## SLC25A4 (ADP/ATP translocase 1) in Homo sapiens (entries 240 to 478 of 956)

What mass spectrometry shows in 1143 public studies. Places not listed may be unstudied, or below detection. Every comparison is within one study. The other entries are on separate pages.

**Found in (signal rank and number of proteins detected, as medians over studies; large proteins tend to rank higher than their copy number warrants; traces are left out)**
H441 cells: no. 1400 of 7600 (3 studies, 830 to 2000)
SH-SY5Y cells: no. 1400 of 7300 (14 studies, middle half 980 to 1900)
jejunal enteroids: no. 1300 of 6700 (1 study)
trophectoderm-like cells: no. 1500 of 8600 (1 study)
HD-MB03 cells: no. 1100 of 4300 (2 studies, 510 to 1600)
RD cells: no. 1400 of 7700 (2 studies, 820 to 2000)
hepatic progenitor cells: no. 950 of 3400 (1 study)
jejunal mucosa: no. 1300 of 6400 (1 study)
KM12C cells: no. 1400 of 6800 (1 study)
JeKo-1 cells: no. 1200 of 5500 (1 study)
LPS141 cells: no. 1400 of 6600 (1 study)
nasal epithelium ALI culture (Homo sapiens with Severe acute respiratory syndrome coronavirus 2): no. 1100 of 4300 (1 study)
MelJuSo cells: no. 1200 of 5000 (2 studies)
pancreas: no. 1100 of 4500 (5 studies, 820 to 2000)
UPMM2 cells: no. 920 of 3000 (1 study)
22Rv1 cells: no. 1200 of 5100 (8 studies, middle half 810 to 2200)
A375 cells: no. 1300 of 5600 (14 studies, middle half 830 to 2300)
H460 cells: no. 1200 of 4800 (2 studies, 730 to 1600)
HT-29 cells: no. 1600 of 8300 (4 studies, 900 to 2200)
subcutaneous adipose tissue: no. 1100 of 3900 (3 studies, 170 to 1400)
SCC-25 cells: no. 990 of 3300 (1 study)
NB1 cells: no. 1600 of 8300 (2 studies, 370 to 2800)
SaOS-2 cells: no. 1500 of 7000 (1 study)
nasal epithelium ALI culture: no. 1200 of 4300 (1 study)
retinal pigment epithelium: no. 1500 of 7100 (1 study)
air-liquid interface bronchial epithelial cultures (Homo sapiens with Rhinovirus C): no. 770 of 1900 (1 study)
colon: no. 930 of 2700 (7 studies, 350 to 2000)
enteroids: no. 1400 of 6300 (1 study)
KGN cells: no. 1100 of 4100 (3 studies, 840 to 1700)
HEK293T cells: no. 1300 of 5600 (34 studies, middle half 1000 to 1900)
metastatic pancreatic ductal adenocarcinoma tumor: no. 1500 of 7000 (1 study)
blood outgrowth endothelial cells: no. 1600 of 8300 (1 study)
HCC1937 cells: no. 1100 of 4100 (1 study)
UPMM3 cells: no. 1000 of 3200 (1 study)
pancreatic cancer cells: no. 1400 of 6300 (3 studies, 1300 to 4200)
NBL-S cells: no. 1100 of 3900 (1 study)
LS1034 cells: no. 1600 of 7900 (1 study)
hCMEC/D3 cells: no. 1400 of 5500 (2 studies, 620 to 2100)
double-positive cells: no. 1400 of 5800 (1 study)
PC-3 cells: no. 1500 of 6400 (9 studies, middle half 1000 to 2800)
HEK293 cells: no. 1400 of 5900 (44 studies, middle half 970 to 2100)
K562 cells: no. 1500 of 6900 (17 studies, middle half 1200 to 2100)
induced pluripotent stem cells: no. 1600 of 7200 (15 studies, middle half 1100 to 2700)
meningioma: no. 750 of 1600 (2 studies, 530 to 970)
fibroblasts: no. 1400 of 5700 (6 studies, 680 to 1700)
Huh7 xenograft tumor (Homo sapiens with Mus musculus): no. 1200 of 4400 (1 study)
T-REx-293 cells: no. 1600 of 7100 (2 studies, 1200 to 2000)
A549 cells: no. 1500 of 6300 (24 studies, middle half 780 to 2700)
MCF7-TR cells: no. 680 of 1300 (1 study)
synovial fibroblasts: no. 1500 of 6000 (1 study)
SK-N-BE(2) cells (Homo sapiens with Human alphaherpesvirus 3): no. 1500 of 5600 (1 study)
oral squamous cell carcinoma: no. 1300 of 4600 (1 study)
mobilized peripheral blood CD34+ cells: no. 1800 of 8300 (1 study)
ABC-1 cells: no. 1100 of 3300 (1 study)
LS174T cells: no. 1500 of 6000 (1 study)
SiHa cells: no. 760 of 1400 (1 study)
Huh7 cells: no. 1700 of 7500 (8 studies, middle half 1300 to 2000)
EGI-1 cells: no. 1500 of 5800 (1 study)
SK-OV-3 cells: no. 1400 of 4800 (3 studies, 1100 to 3000)
293T cells: no. 1500 of 5400 (2 studies, 1100 to 1900)
colon mucosa: no. 1200 of 3700 (4 studies, 170 to 2100)
SK-N-BE(2) cells: no. 1600 of 6600 (2 studies, 1400 to 1900)
NCI-H1650 cells: no. 1200 of 3300 (1 study)
ovarian tumor: no. 1800 of 7300 (3 studies, 1700 to 3200)
92-1 cells: no. 1100 of 2900 (1 study)
UPMD2 cells: no. 1200 of 3200 (1 study)
DLD-1 cells: no. 1400 of 4600 (7 studies, 120 to 3000)
Huh7 cells (Homo sapiens with Severe acute respiratory syndrome coronavirus 2): no. 1800 of 7600 (1 study)
CD4+ T cells: no. 1900 of 7700 (2 studies, 240 to 3500)
proximal tubular epithelial cells: no. 1700 of 6400 (1 study)
C3A cells: no. 1200 of 3400 (1 study)
colorectal tumor: no. 1400 of 4000 (5 studies, 1200 to 2000)
T47D cells: no. 1300 of 3700 (6 studies, 570 to 2600)
kidney tubulointerstitium: no. 1800 of 6800 (1 study)
RH36 cells: no. 1400 of 4300 (1 study)
SK-N-BE(2)-C cells: no. 1500 of 4700 (1 study)
coronary artery smooth muscle cells: no. 1300 of 3600 (2 studies, 1200 to 1500)
breast: no. 1800 of 6600 (2 studies, 230 to 3300)
epiretinal membrane: no. 740 of 1200 (1 study)
honeycomb cyst airway: no. 1300 of 3500 (1 study)
skull bone marrow: no. 1400 of 4300 (1 study)
stem cell-derived islets: no. 1500 of 4700 (1 study)
leukemic stem/progenitor cells: no. 2000 of 7800 (1 study)
ChiPS4 cells: no. 1400 of 3900 (1 study)
brown adipocytes: no. 1200 of 3100 (1 study)
valve interstitial cells: no. 1900 of 7600 (1 study)
articular chondrocytes: no. 1900 of 7200 (1 study)
LNCaP-abl cells: no. 970 of 1900 (1 study)
chorionic villi: no. 880 of 1500 (1 study)
cultured cancer cells: no. 2100 of 8300 (1 study)
ES-2 cells: no. 1600 of 4800 (1 study)
colon cancer cells: no. 1800 of 6100 (1 study)
fibroblastic foci: no. 1200 of 2700 (1 study)
bronchial epithelial cells: no. 1400 of 3700 (1 study)
MCF-7 cells: no. 1600 of 4700 (27 studies, middle half 1100 to 2500)
Panc 10.05 cells: no. 1700 of 5500 (1 study)
KM12L4a cells: no. 1700 of 5600 (1 study)
SiHa cells (Homo sapiens with Human papillomavirus type 16): no. 1400 of 3900 (1 study)
BT12 cells: no. 1100 of 2400 (1 study)
pancreatic duct-like organoids: no. 1700 of 5200 (2 studies, 1000 to 2300)
N/TERT-1 keratinocytes: no. 1900 of 6900 (1 study)
pluripotent stem cell-derived neurons: no. 1500 of 4100 (1 study)
RPE1 cells: no. 1600 of 4600 (3 studies, 1300 to 1800)
Capan-2 cells: no. 1600 of 4900 (1 study)
skin fibroblasts: no. 1500 of 4000 (4 studies, 970 to 2300)
feces (microbial community with Homo sapiens): no. 940 of 1600 (1 study)
MOLT-4 cells: no. 1900 of 6100 (1 study)
skin mast cells: no. 1300 of 2900 (1 study)
colorectal adenoma: no. 1700 of 5200 (2 studies, 120 to 3300)
QH cells: no. 1400 of 3500 (1 study)
iPSC-derived myoblasts: no. 1800 of 5700 (1 study)
aortic valve: no. 1500 of 3800 (1 study)
MIA PaCa-2 cells: no. 1700 of 5200 (10 studies, middle half 330 to 2900)
lung alveoli: no. 1000 of 1700 (1 study)
lung adenocarcinoma cells: no. 2100 of 7100 (2 studies, 370 to 3700)
melanoma: no. 1900 of 6100 (2 studies, 1400 to 2500)
KYSE-270 cells: no. 2200 of 8300 (1 study)
amnion: no. 1100 of 2100 (1 study)
MDA-MB-231 cells: no. 1700 of 4700 (27 studies, middle half 1100 to 2100)
pancreatic tumor: no. 2300 of 8200 (2 studies, 1900 to 2600)
ARPE-19 cells: no. 2000 of 6600 (2 studies, 1100 to 2900)
MM.1S cells: no. 1800 of 5400 (5 studies, 310 to 2700)
GP2d cells: no. 2000 of 6700 (1 study)
small airway: no. 1300 of 2600 (1 study)
iPSC-derived retinal pigment epithelium: no. 2200 of 7600 (1 study)
intestinal epithelial cell monolayers: no. 1800 of 5500 (1 study)
lung: no. 1500 of 3400 (7 studies, 500 to 3000)
RKO cells: no. 1900 of 5600 (6 studies, 1100 to 2600)
H4 neuroglioma cells: no. 1500 of 3500 (1 study)
breast tumor: no. 1400 of 3100 (6 studies, 220 to 2800)
prostate: no. 1300 of 2500 (3 studies, 270 to 1700)
triple-negative breast cancer cells: no. 1200 of 2300 (1 study)
Ramos cells: no. 1700 of 4500 (3 studies, 640 to 2500)
Calu-3 cells: no. 2200 of 7400 (2 studies, 2000 to 2400)
esophageal epithelium: no. 1300 of 2500 (1 study)
SD-1 cells: no. 1900 of 5700 (1 study)
EBC-1 cells: no. 2100 of 7100 (1 study)
placental villi (Homo sapiens with Zika virus): no. 1400 of 3200 (1 study)
exocrine pancreas parenchyma: no. 1300 of 2500 (1 study)
Jurkat cells: no. 2100 of 6500 (14 studies, middle half 1500 to 2800)
HUVEC: no. 2400 of 8500 (3 studies, 2100 to 3600)
VM-Cub-1 cells: no. 1300 of 2400 (1 study)
podocytes: no. 1300 of 2700 (2 studies, 1200 to 1500)
HepAD38 cells: no. 1700 of 4400 (1 study)
dermal fibroblasts: no. 1900 of 5400 (8 studies, middle half 1100 to 2300)
epithelium overlying fibroblastic foci: no. 1300 of 2500 (1 study)
iPSC-derived cardiomyocyte differentiation culture: no. 1700 of 4400 (1 study)
amniotic fluid cells: no. 1400 of 2700 (1 study)
PANC-1 cells: no. 2100 of 6200 (6 studies, 180 to 3600)
DKFZ-BT66 cells: no. 2000 of 5700 (1 study)
embryonic stem cells: no. 2300 of 7200 (5 studies, 2000 to 4800)
teratoma: no. 1600 of 3400 (1 study)
organotypic epidermis: no. 2200 of 6700 (1 study)
mesenchymal stem cells: no. 1500 of 3300 (3 studies, 560 to 5200)
OCI cells: no. 1400 of 2900 (1 study)
lung tumor: no. 1900 of 4700 (5 studies, 1100 to 2000)
placental villi: no. 1500 of 3200 (1 study)
Huh-7 Lunet cells: no. 1400 of 2700 (1 study)
H1975 cells: no. 1500 of 3000 (1 study)
pancreatic stellate cells: no. 1800 of 4200 (1 study)
HSC-6 cells: no. 1600 of 3200 (1 study)
NCI-H292 cells: no. 1200 of 2000 (1 study)
Huh7 cells (Homo sapiens with Dengue virus): no. 1200 of 1800 (1 study)
gastric cancer cell lines: no. 2400 of 7500 (1 study)
VCaP cells: no. 2300 of 7100 (1 study)
CD8+ T cell clones: no. 1500 of 2800 (1 study)
semen: no. 1200 of 1800 (1 study)
Calu-3 cells (Homo sapiens with Severe acute respiratory syndrome coronavirus 2): no. 2400 of 7400 (4 studies, 1200 to 4400)
liver endothelial cells: no. 2600 of 8400 (1 study)
pancreatic stroma: no. 2100 of 5300 (1 study)
colon goblet cells: no. 2300 of 6800 (1 study)
blood neutrophils: no. 1800 of 4100 (2 studies, 1200 to 2400)
transplanted colon organoids: no. 2000 of 4700 (1 study)
HGEK-16 gingival keratinocytes (Homo sapiens with Aggregatibacter actinomycetemcomitans): no. 1600 of 3300 (1 study)
HAP1 cells: no. 2400 of 7000 (11 studies, middle half 1400 to 3200)
ventricular zone: no. 1500 of 2600 (1 study)
ovarian carcinoma: no. 1900 of 4400 (1 study)
pelvis: no. 2100 of 5400 (1 study)
CD8+ CAR-T cells: no. 2300 of 6400 (1 study)
HGEK-16 gingival keratinocytes (Homo sapiens with Aggregatibacter aphrophilus): no. 1700 of 3300 (1 study)
MDA-MB-468 cells: no. 2100 of 5400 (4 studies, 1500 to 3400)
iPSC-derived midbrain progenitor cells: no. 2400 of 6700 (1 study)
lung endothelial cells: no. 2700 of 8500 (1 study)
LN-229 cells: no. 1600 of 2900 (1 study)
COR-L24 cells: no. 2700 of 8500 (1 study)
OCI-Ly1 cells: no. 2600 of 7900 (1 study)
dermal microvascular endothelial cells: no. 2400 of 6700 (2 studies, 1600 to 3200)
monocyte-derived macrophages: no. 2300 of 6300 (2 studies, 1300 to 3400)
MO3.13 cells: no. 1500 of 2400 (2 studies, 1000 to 1900)
RERF-LC-KJ cells: no. 1700 of 3300 (1 study)
OE33 cells: no. 2000 of 4600 (2 studies, 1000 to 3000)
pancreatic tumor epithelium: no. 1700 of 3200 (1 study)
A549 cells (Homo sapiens with Influenza A virus): no. 2700 of 8600 (3 studies, 320 to 5000)
cardiac endothelial cells: no. 2700 of 8400 (1 study)
trophectoderm stem cells: no. 1600 of 3000 (1 study)
colon organoids: no. 2200 of 5400 (2 studies, 1800 to 2600)
Flp-In T-REx 293 cells: no. 2700 of 8300 (1 study)
alveolar type 2 epithelial cells: no. 1500 of 2600 (1 study)
tumor pericytes: no. 2200 of 5600 (1 study)
hTERT RPE-1 cells: no. 2500 of 7100 (3 studies, 1000 to 4200)
tonsil: no. 1800 of 3600 (2 studies, 300 to 3300)
metastatic tumor: no. 1400 of 2100 (1 study)
HT-1080 cells: no. 2200 of 5000 (5 studies, 1700 to 2500)
esophagus: no. 2300 of 5800 (3 studies, 49 to 2600)
microglia: no. 2600 of 7200 (1 study)
Hep3B2.1-7 cells: no. 2500 of 6600 (1 study)
kidney endothelial cells: no. 2900 of 8500 (1 study)
SU.86.86 cells: no. 2800 of 7900 (1 study)
keratinocytes: no. 1900 of 3800 (3 studies, 1200 to 1900)
WM239A cells: no. 2600 of 7200 (1 study)
HCT116 cells: no. 2400 of 5700 (25 studies, middle half 1600 to 3000)
endothelial colony forming cells: no. 2800 of 8300 (1 study)
iPS cells: no. 1900 of 3800 (4 studies, 1400 to 2600)
MFM223 and MDA-MB-231 cells: no. 2600 of 6900 (1 study)
LM3 cells: no. 2300 of 5300 (1 study)
GAMG cells: no. 2600 of 7000 (2 studies, 2200 to 3100)
2102Ep cells: no. 1800 of 3200 (1 study)
IMR-32 cells: no. 1800 of 3200 (1 study)
HGEK-16 gingival keratinocytes (Homo sapiens with Aggregatibacter aphrophilus with Aggregatibacter actinomycetemcomitans): no. 1800 of 3300 (1 study)
D283 Med cells: no. 3100 of 9600 (1 study)
cultured breast cell line: no. 2700 of 6900 (1 study)
HPNE cells: no. 2300 of 4900 (1 study)
UMRC-2 cells: no. 1600 of 2400 (1 study)
adipose tissue mast cells: no. 1800 of 3000 (1 study)
HPAF-II cells: no. 2300 of 4900 (1 study)
Caco-2 cells: no. 2200 of 4500 (5 studies, 950 to 3200)
HGEK-16 gingival keratinocytes: no. 1800 of 3100 (1 study)
WI-38 cells: no. 1600 of 2500 (1 study)
head and neck squamous cell carcinoma tumor: no. 3100 of 9200 (1 study)
neuroblastoma cells: no. 2000 of 3800 (1 study)
H1944 cells: no. 1700 of 2700 (1 study)
BLM cells: no. 2900 of 7700 (1 study)
myospheres: no. 1700 of 2500 (1 study)
U-87 MG cells: no. 3000 of 7900 (2 studies, 2300 to 3600)
pancreatic neuroendocrine neoplasm: no. 2800 of 7000 (1 study)
nasal mucosa: no. 2100 of 4000 (1 study)
induced hepatocytes: no. 2600 of 5900 (1 study)
OPM-2 cells: no. 3100 of 8100 (1 study)
cytotrophoblast progenitor cells: no. 1800 of 2900 (1 study)